**rplK – Large ribosomal subunit protein uL11 in Proteus mirabilis**

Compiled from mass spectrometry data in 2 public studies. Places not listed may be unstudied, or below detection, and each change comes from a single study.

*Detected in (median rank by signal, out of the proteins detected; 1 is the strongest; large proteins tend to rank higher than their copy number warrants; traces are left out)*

  biofilm (Proteus mirabilis with Escherichia coli with Enterococcus faecalis)	#42 of 5700 (1 study)
  biofilm (Proteus mirabilis with Escherichia coli)	#47 of 5300 (1 study)
  biofilm (Proteus mirabilis with Enterococcus faecalis)	#49 of 5000 (1 study)
  cultured cells	#110 of 1700 (1 study)